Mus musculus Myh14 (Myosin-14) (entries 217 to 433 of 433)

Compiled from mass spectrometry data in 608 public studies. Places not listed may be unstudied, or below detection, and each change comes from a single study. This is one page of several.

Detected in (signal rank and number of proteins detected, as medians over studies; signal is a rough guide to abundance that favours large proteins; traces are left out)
  blastocyst | #1900 of 4200 (3 studies, 930 to 4000)
  embryonic stem cells | #2200 of 5500 (10 studies, middle half 1200 to 4000)
  primary neurons | #2900 of 9200 (1 study)
  dentate gyrus granule cell layer | #1800 of 3700 (1 study)
  CLU177 cells | #1900 of 4100 (1 study)
  Ba/F3 cells | #2200 of 5300 (2 studies, 1500 to 2900)
  pluripotent stem cells | #2600 of 7000 (1 study)
  subcutaneous white adipose tissue | #2500 of 6100 (3 studies, 1700 to 3100)
  mini-oocytes | #2500 of 6000 (1 study)
  forepaw | #1900 of 3500 (1 study)
  cortex | #2100 of 4200 (1 study)
  adipose tissue | #2600 of 6500 (1 study)
  embryo | #2400 of 5400 (2 studies, 2000 to 2800)
  pancreatic epithelial cells | #2400 of 5400 (1 study)
  liver endothelial cells | #2200 of 4100 (1 study)
  testis | #3300 of 8900 (2 studies, 2800 to 3700)
  sperm | #2300 of 4600 (2 studies, 1700 to 2900)
  lung adenocarcinoma cells | #2600 of 5500 (1 study)
  lens | #2000 of 3000 (2 studies, 1800 to 2100)
  peripheral nerve | #1900 of 2900 (1 study)
  peritoneal macrophages | #3000 of 6800 (1 study)
  microglia | #2800 of 6000 (7 studies, 680 to 4300)
  hippocampal graft (Homo sapiens with Mus musculus) | #3200 of 7600 (1 study)
  spinal cord macrophages | #3400 of 8400 (1 study)
  circle of Willis | #2300 of 4000 (1 study)
  CGR8 cells | #2900 of 6000 (1 study)
  late 1-cell embryo | #2700 of 5200 (2 studies, 2300 to 3100)
  lineage-negative bone marrow cells | #2400 of 4000 (1 study)
  gonadal adipose tissue | #3100 of 6400 (1 study)
  splenic red pulp macrophages | #3100 of 6400 (1 study)
  4-cell embryo | #2300 of 3600 (2 studies, 1300 to 3400)
  MII oocytes | #2900 of 5200 (3 studies, 1000 to 2900)
  IMG microglial cells | #3700 of 8300 (1 study)
  cortical neurons | #3300 of 6200 (4 studies, 1400 to 5800)
  late 2-cell embryo | #3000 of 5200 (2 studies)
  E0771 cells | #3300 of 6000 (1 study)
  T cells | #3500 of 6500 (2 studies, 2700 to 4300)
  dentate gyrus | #3000 of 4700 (1 study)
  LLC cells | #3400 of 5500 (1 study)
  midbrain | #3300 of 5100 (1 study)
  spermatocytes | #3900 of 7000 (1 study)
  round spermatids | #4000 of 7000 (1 study)
  bone marrow | #3800 of 6200 (1 study)
  B16-F10 cells | #4200 of 7400 (1 study)
  ovary | #3900 of 5900 (1 study)

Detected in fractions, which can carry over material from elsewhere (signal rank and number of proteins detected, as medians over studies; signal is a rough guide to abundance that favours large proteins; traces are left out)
  lung, integral membranes | #7 of 2200 (1 study)
  lung, insoluble fraction | #17 of 2000 (1 study)
  intestine, integral membranes | #20 of 1900 (1 study)
  spinal cord, insoluble fraction | #48 of 3800 (1 study)
  lung, soluble fraction | #35 of 1900 (1 study)
  lung, nuclear extract | #74 of 7400 (1 study)
  intestinal organoids, mitochondria | #45 of 2700 (1 study)
  lung, extracellular vesicles | #47 of 2600 (1 study)
  prostate dorsolateral lobe, extracellular matrix | #45 of 1200 (1 study)
  bronchoalveolar lavage fluid, extracellular vesicles | #37 of 280 (2 studies, 36 to 38)
  heart, decellularized extracellular matrix | #140 of 2600 (1 study)
  brain, myelin | #100 of 1300 (2 studies, 55 to 140)
  T cells, extracellular vesicles | #72 of 620 (1 study)
  brain, membranes | #180 of 3900 (3 studies, 110 to 1000)
  C2C12 cells, cytoplasm | #260 of 6900 (1 study)
  brain and spinal cord, myelin | #230 of 4400 (1 study)
  hepatic stellate cells, membranes | #210 of 3900 (1 study)
  cerebral cortex, synaptoneurosomes | #370 of 8600 (1 study)
  brown adipose tissue, mitochondria | #270 of 4300 (1 study)
  epiblast stem cells, chromatin | #290 of 4000 (1 study)
  bone marrow, cytoplasm | #410 of 8000 (1 study)
  pancreas, soluble fraction | #300 of 4000 (1 study)
  pancreatic cancer cells, cell surface | #160 of 590 (1 study)
  heart, mitochondria | #310 of 2000 (1 study)
  splenic dendritic cells, intracellular compartment | #300 of 1500 (1 study)
  splenic dendritic cells, plasma membrane | #300 of 1400 (1 study)
  mesothelial cells, membranes | #490 of 3700 (1 study)
  small intestinal epithelial cells, cytosol | #580 of 4900 (1 study)
  cultured cancer cell lines, extracellular vesicles | #310 of 1400 (1 study)
  primary hepatocytes, culture medium | #470 of 2900 (1 study)
  retina outer nuclear layer, outer nuclear layer | #490 of 3200 (1 study)
  astrocytes, culture medium | #530 of 3400 (1 study)
  embryonic fibroblasts, membranes | #570 of 3700 (1 study)
  striatum, synaptosomes | #840 of 7800 (1 study)
  9091 pancreatic cancer cells, culture medium | #520 of 2700 (1 study)
  tail tendon, soluble fraction | #510 of 2600 (1 study)
  bone marrow, membranes | #1000 of 8500 (1 study)
  embryonic fibroblasts, cytoplasm | #510 of 2000 (1 study)
  brain, synaptic vesicles | #660 of 3100 (1 study)
  gastrocnemius muscle, soluble fraction | #850 of 4300 (1 study)
  liver, mitochondria | #580 of 2000 (1 study)
  retina photoreceptor segments, photoreceptor segments | #760 of 3000 (1 study)
  frontal cortex, synaptosomes | #780 of 2800 (1 study)
  iKras PDAC cells, RNA-bound proteins (OOPS interface) | #770 of 2600 (1 study)
  mesothelial cells, cytosol | #980 of 4200 (1 study)
  embryonic stem cells, mitotic chromosomes | #840 of 3100 (1 study)
  small intestinal epithelial cells, membranes | #1200 of 6400 (1 study)
  embryonic stem cells, nucleus | #1100 of 4200 (1 study)
  gonadal white adipocytes, culture medium | #1400 of 6900 (1 study)
  retina, membranes | #1200 of 4200 (1 study)
  kidney, nuclear extract | #1600 of 7200 (1 study)
  pluripotent stem cells, chromatin | #1400 of 5600 (1 study)
  hippocampus, synaptosomes | #1900 of 8100 (1 study)
  liver, cytoplasm | #1800 of 6600 (1 study)
  cerebral cortex, synaptosomes | #2200 of 8100 (1 study)

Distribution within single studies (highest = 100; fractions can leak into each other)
  lung 100, cerebellum 35, skeletal muscle 34, telencephalon 27, down to kidney 19
  kidney 100, brain 70, liver 47
  intestinal villus 100, intestinal crypt (Paneth cell-enriched) 23, intestinal smooth muscle 8
  lung 100, thymus 1
  cultured microglia 100, microglia 19, BV-2 cells 8
  kidney 100, brain 75, liver 51
  lung 100, small intestine 30, large intestine 29, stomach 12, down to liver 3
  dorsal spinal cord 100, paw skin 67, sciatic nerve 58, dorsal root ganglion 37
  fractions of neural stem cells: cytosol 100, whole 40, nucleus 34
  cerebellum 100, tectum 86, septum 84, striatum 76, down to frontal cortex 49
  fractions of 4T1 cells: large extracellular vesicles 100, 2800 g pellet 86, blebbisomes 26, small extracellular vesicles 19, down to motile vesicles 10

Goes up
  rapamycin vs no rapamycin, both with anti-IgM + anti-CD40 + IL-4, in primary B cells from mouse lymph nodes, activated in culture: 2× (n=3)
  activated vs naive, in primary B cells from mouse lymph nodes: 34× (n=3)
  leukemia with heterozygous mutant IL7R vs control pro/pre-B cells, in sorted CD45-intermediate B220-intermediate IgM-negative pro- and pre-B cell precursors from bone marrow of mice: quantified only in IL7R het leukemia (n=3)
  4 weeks vs 1 week of age, in brain of C57BL/6J mice: 3.8× (n=9)
  Dysferlin knockout vs wild type, both after transverse aortic constriction, in isolated left ventricular cardiomyocytes of adult mice: 1.5× (n=9)
  SGC-0946 vs DMSO, in mouse CD8 T cells activated and expanded in culture for 8 days: 1.5× (n=4)
  epithelial Dhps deletion vs floxed control, both infected with Citrobacter rodentium, in isolated colonic epithelial cells of mice: 1.5× (n=3)
  C. rodentium-attached vs non-attached cells, wild-type infection at 6 dpi, in EpCAM+ colonic epithelial cells sorted from distal colon of C57BL/6 mice: 1.4× (n=3)
  differentiated enterocyte-like state (Wnt inhibition with IWP-2) vs crypt-like state (Wnt stimulation with CHIR99021), in mini-gut organoids grown from mouse Lgr5+ intestinal stem cells in Matrigel: 2.4× (n=3)
  differentiated (Wnt inhibition, IWP-2) vs crypt-like (Wnt stimulation, CHIR99021), in mini-gut organoids grown in Matrigel from mouse Lgr5+ intestinal stem cells: 2.4× (n=3)
  unilateral ureteral obstruction vs sham operation, in kidney of adult mice: 2× (n=5)
  4 weeks vs 1 week of age, in kidney of C57BL/6J mice: 2.5× (n=10)
  hepatocyte-specific HyD-LIR-Venus expression (Alb-Cre) vs HyD-LIR flox/flox control without Cre, in livers of 5-week-old HyD-LIR flox/flox mice: 5.1×
  Apc/Smad4 intestinal cancer cachexia vs wild-type littermates, males, in liver of C57BL/6N-background mice: 1.3× (n=2)
  SEKI melanoma xenograft cachexia vs tumour-free controls, females, in liver of BALB/c nude mice: 1.3× (n=2)
  hepatocyte Tsc1 knockout with RagA GTP vs wild type, in livers of adult female mice after 24 h fasting: 1.7× (n=4)
  high-fat diet vs regular chow diet, 6 months, in liver of Ldlr-deficient mice: 2.6× (n=6)
  hepatocyte-specific Atg7 knockout vs control, in cytoplasmic fraction of livers from 3-month-old C57BL/6 mice: 9.3×
  hepatocyte Atg7 knockout with p62 S351A vs control, in cytoplasmic fraction of livers from 3-month-old C57BL/6 mice: 5.5×
  osmotic stress (sucrose 450 mosm/L, 24 h) vs control medium, both Bpgm knockdown, in mouse embryonic fibroblast (MEF) cells: 10× (n=5)
  tirapazamine-resistant subline (kept in 5 µM tirapazamine) vs parental line, in mouse MH22a hepatoma cells: 1.3× (n=3)
  APP NL-G-F knock-in vs wild type, 6 months old, in CD11b-positive microglia isolated from cerebrum of mice: 2× (n=3)
  cycloheximide vs control, in mouse NIH/3T3 fibroblasts: 1.8× (n=4)
  beta-cell Vps41 knockout vs floxed control, in pancreatic islets of female mice: 4.5× (n=3)
  24 h 2D culture of primary hepatocytes vs whole liver, in primary hepatocytes isolated from liver of adult male C57BL/6NTac mice and 2D-cultured vs liver of adult male C57BL/6NTac mice: quantified only in Cultured 24 h (n=8)
  AdipoR1 knockout vs wild type, in neural retina of mice: 2.5× (n=6)
  round spermatids vs late diplotene spermatocytes, in sorted male germ cells from mouse testis: 3.7× (n=3)
  zygotene vs leptotene spermatocytes, in sorted male germ cells from mouse testis: 1.6× (n=3)

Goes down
  trametinib plus nintedanib (3 days) vs untreated, in secreted proteins in concentrated culture supernatant of mouse 9091 pancreatic cancer cells: 2.2× (n=3)
  trametinib plus nintedanib (7 days) vs untreated, in secreted proteins in concentrated culture supernatant of mouse 9091 pancreatic cancer cells: 2.4× (n=3)
  smooth muscle Srf knockout vs Cre-negative control, in whole aorta of Srf-floxed mice treated with tamoxifen: 2.6× (n=6)
  LPS + IL-4 stimulation vs naive, in primary B cells from mouse lymph nodes, activated in culture: 2.2× (n=3)
  LPS and IL-4 (24 h) vs naive, in CD19+ B cells sorted from lymph nodes of adult C57BL/6 mice: 2× (n=3)
  TLR9 ligand added vs none, in wild-type B cells stimulated with anti-IgM and anti-CD40, in splenic CD23+ B cells from mice, purified and stimulated in vitro: 1.5× (n=4)
  TLR9 ligand added vs none, in Rock1 knockout B cells stimulated with anti-IgM and anti-CD40, in splenic CD23+ B cells from mice, purified and stimulated in vitro: 1.5× (n=4)
  anti-CD40 (40 h) vs naive, in B cells purified from lymph nodes of adult C57BL/6 mice: 4.8× (n=3)
  anti-CD40 + IL-4 (40 h) vs naive, in B cells purified from lymph nodes of adult C57BL/6 mice: 3× (n=3)
  anti-IgM (40 h) vs naive, in B cells purified from lymph nodes of adult C57BL/6 mice: 5.4× (n=3)
  anti-IgM + anti-CD40 + IL-4 (40 h) vs naive, in B cells purified from lymph nodes of adult C57BL/6 mice: 2.9× (n=3)
  anti-IgM + IL-4 (40 h) vs naive, in B cells purified from lymph nodes of adult C57BL/6 mice: 2.9× (n=3)
  high-fat diet vs normal chow diet, in interscapular brown adipose tissue of mice: 1.6× (n=4)
  interferon gamma vs untreated, in cultured Kras-driven mouse cancer cells (PMXS vector control line): 2.4× (n=3)
  CD3/CD28 activation for 24 h vs non-stimulated, empty vector, in primary CD4+ T cells from mice transduced with an empty vector: 3.9× (n=4)
  CD3/CD28 activation for 48 h vs non-stimulated, empty vector, in primary CD4+ T cells from mice transduced with an empty vector: 5.9× (n=4)
  insulin glargine vs vehicle, in Atm knockout, in cerebellum of adult mice: 1.9× (n=3)
  wild-type C. rodentium-attached cells (6 dpi) vs uninfected, in EpCAM+ colonic epithelial cells sorted from distal colon of C57BL/6 mice: 1.6× (n=3)
  CRM12 C. rodentium-attached cells (6 dpi) vs uninfected, in EpCAM+ colonic epithelial cells sorted from distal colon of C57BL/6 mice: 1.5× (n=3)
  ZNG1 mutant vs wild type, both with Beng50, in cultured mouse cells with mutant ZNG1 vs cultured mouse cells with wild-type ZNG1: 2.3× (n=4)
  day 3 vs day 0 of reprogramming, wild-type, in mouse embryonic fibroblasts and early iPSC colonies during reprogramming with Yamanaka factors: 2.4× (n=3)
  day 3 vs day 0 of reprogramming, CYLD-deficient, in mouse embryonic fibroblasts and early iPSC colonies during reprogramming with Yamanaka factors: 2.6× (n=3)
  2i + LIF medium vs serum + LIF medium, in 46C mouse embryonic stem cells: 1.5× (n=2)
  Bud23 knockout (Mck-Cre) vs Cre-negative littermate control, in hearts of 26-day-old Bud23 fl/fl mice: 1.7× (n=3)
  heterozygous Chchd10 mutant knock-in vs wild type, in heart tissue of mice: 1.7× (n=4)
  Rbm20 R636Q knock-in vs wild type, in NP-40 soluble fraction of left ventricles of 14-17 week old mice: 1.4× (n=6)
  Schistosoma mansoni infection (7 weeks) vs uninfected, in paraffin-embedded ileum of female C57BL/6 mice: 2× (n=3)
  wild-type Citrobacter rodentium infection vs uninfected, in intestinal epithelial cells isolated from the colon of mice: 1.3× (n=2)
  p62 T352A knock-in vs p62 wild type, both with hepatocyte Atg7 knockout, in cytoplasmic fraction of livers from 3-month-old C57BL/6 mice: 5.3×
  bleomycin vs saline, in Vcan heterozygous mice, in lung tissue of mice: 2× (n=3)
  bleomycin (21 days) vs PBS, in wild type, in lung of adult C57BL/6J mice: 1.5× (n=3)
  IL-4 vs untreated, in cultured primary mouse mast cells: 1.6× (n=4)
  day 21 vs day 7 of osteogenic differentiation, in matrix vesicles isolated from extracellular matrix of MC3T3-E1 mouse osteoblast cultures: 3.8× (n=3)
  postnatal day 5 vs day 2, in oocytes isolated from mouse ovaries: 1.6× (n=6)
  postnatal day 15 vs day 10, in oocytes isolated from mouse ovaries: 1.7× (n=6)
  imiquimod with vehicle gel vs vehicle gel only, in back skin of adult mice: 3.1× (n=6)
  corneal abrasion (18 h) vs basal, in Pax6+/- mutant mice, in tears of adult female mice: 1.7× (n=5)
  corneal abrasion (18 h) vs basal, in Pax6+/- mutant mice, in tears of adult male mice: 1.7× (n=5)

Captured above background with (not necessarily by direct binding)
  GFP-Eps8 pull-down vs GFP alone, both untreated, in anti-GFP pull-downs from mouse CAD cells: quantified only in Eps8 untreated (n=5)
  GFP-Eps8 pull-down vs GFP alone, both treated with 50 µM CK-666 for 1 h, in anti-GFP pull-downs from mouse CAD cells: quantified only in Eps8 CK-666 (n=5)
  GFP-Eps8-deltaBUN pull-down vs GFP alone, both DMSO, in GFP-trap pull-downs from mouse CAD cells: quantified only in Eps8-dBUN DMSO (n=5)
  LysoTag lysosome IP vs mock IP, in anti-HA pull-downs from homozygous VPS35 D620N knock-in mouse embryonic fibroblasts: 5.2× (n=6)
  HDAC6 pull-down in wild-type vs HDAC6 knockout cells, both treated with cytochalasin D, in anti-HDAC6 pull-downs from mouse fibroblast cells: 37× (n=3)
  HDAC6 pull-down in wild-type vs HDAC6 knockout cells, both treated with MG132, in anti-HDAC6 pull-downs from mouse fibroblast cells: 62× (n=3)
  HDAC6 pull-down in wild-type vs HDAC6 knockout cells, both unstressed, in anti-HDAC6 pull-downs from mouse fibroblast cells: 7× (n=3)
  HRP-coated bead phagosome labeling vs BSA-coated bead (no HRP) control, in phagosome lumen proximity-labeling pull-downs from immortalized mouse bone marrow-derived macrophages: quantified only in HRP bead (n=3)
  HRP-coated E. coli phagosome labeling vs unlabeled E. coli control, in phagosome lumen proximity-labeling pull-downs from immortalized mouse bone marrow-derived macrophages: quantified only in HRP E. coli (n=3)
  BMAL1 pull-down vs IgG control, ZT4, in chromatin immunoprecipitates from formaldehyde-crosslinked lung of C57BL/6N mice: 2.3× (n=3)
  wild-type Cplx4 peptide pull-down vs SNARE-binding-deficient mutant Cplx4 peptide pull-down, in Cplx4 peptide affinity purifications from detergent extracts of adult mouse retina: 4.3× (n=6, technical repeats)
  R3 peptide pull-down vs A3 control peptide pull-down, in pull-downs with biotinylated peptides from sciatic nerve axoplasm of mice: 16× (n=3)
  R4 peptide pull-down vs N4 control peptide pull-down, in pull-downs with biotinylated peptides from sciatic nerve axoplasm of mice: 18× (n=3)

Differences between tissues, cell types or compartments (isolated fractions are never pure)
  MoVes vs small EVs, in extracellular vesicles from mouse 4T1 breast cancer cells: 1.7× lower (n=3)
  MoVes vs large EVs, in extracellular vesicles from mouse 4T1 breast cancer cells: 11× lower (n=3)
  brain capillary fraction vs whole brain lysate, in Mus musculus: 1.6× higher (n=4)
  cerebellum vs hippocampus, males, in Mus musculus synaptic membranes: 1.7× higher (n=4)
  cerebellum vs frontal cortex, in Mus musculus: 2× higher (n=8)
  GFP-positive interneurons vs GFP-negative cells, both from sham mice, in Mus musculus: 2.8× higher (n=6)
  cTECs vs mTECs, in Mus musculus: 3.7× lower (n=3)
  dorsal spinal cord vs dorsal root ganglia, in Mus musculus: 2.7× higher (n=6)
  heart vs skeletal muscle, in Mus musculus: 1.6× lower (n=4)
  crypt region (Paneth cell-enriched) vs villi, in laser-capture microdissected regions of mouse small intestine: 3.9× lower (n=3)
  crypt region (Paneth cell-enriched) vs smooth muscle, in laser-capture microdissected regions of mouse small intestine: 3× higher (n=3)
  villi vs crypts, both pair-fed, in Mus musculus: 2.6× higher (n=7)
  kidney vs brain, in Mus musculus: 1.4× higher (n=2)
  kidney vs brain, in Mus musculus: 1.3× higher (n=2)
  kidney vs liver, ZT4, in Mus musculus nuclear extract: 1.7× higher (n=3)
  kidney vs liver, ZT7, in Mus musculus nuclear extract: 2.3× higher (n=3)
  Lgr5-high cells vs Lgr5-low cells, in Mus musculus: 1.7× lower (n=12)
  liver vs brain, in Mus musculus: 1.5× lower (n=2)
  lung vs liver, ZT7, in Mus musculus nuclear extract: 30× higher (n=3)
  lung vs liver, ZT10, in Mus musculus nuclear extract: 72× higher (n=3)
  nucleus vs cytosol, in mouse neural stem cells: 3× lower (n=4)
  outer nuclear layer vs photoreceptor segments, in control mice, in Mus musculus: 1.7× higher (n=6)
  right atrium vs right ventricle, in heart tissue of mice: 2.1× higher (n=3)
  TIS vs parental cell lysate, in Mus musculus T-cell blasts: 1.9× higher (n=3)
  TIS vs parental cell lysate, in Mus musculus T-cell blasts: 2.5× higher (n=3)

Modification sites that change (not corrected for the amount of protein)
  S1389 and/or T1390 phosphorylation (Q6URW6): JAK2 V617F vs wild-type JAK2, both untreated, in mouse Ba/F3 pro-B cells expressing JAK2: 1.7× lower (n=4)